## cyp46a1.2 (Cholesterol 24-hydroxylase) in Danio rerio

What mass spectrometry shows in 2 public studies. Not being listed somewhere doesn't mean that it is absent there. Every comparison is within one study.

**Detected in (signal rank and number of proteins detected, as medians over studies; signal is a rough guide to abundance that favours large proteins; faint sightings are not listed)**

liver [no. 1400 of 5200 (1 study)]

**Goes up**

day 28 (late stationary phase) vs day 4 (early exponential phase) [zebrafish PAC2 embryonic cell line cultured cells]: 1.9x (n=3)
day 18 (early stationary phase) vs day 7 (mid-exponential phase) [zebrafish PAC2 embryonic cell line cultured cells]: 1.7x (n=3)